== Insulin degrading enzyme (IDE) in Felis catus ==

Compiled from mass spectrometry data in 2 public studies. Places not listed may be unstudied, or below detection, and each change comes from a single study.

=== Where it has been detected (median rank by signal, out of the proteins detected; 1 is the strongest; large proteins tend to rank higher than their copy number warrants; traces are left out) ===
• connective tissue; rank 580 of 1800 (1 study)
• renal cortex; rank 840 of 2600 (1 study)
• skeletal muscle; rank 1100 of 2100 (1 study)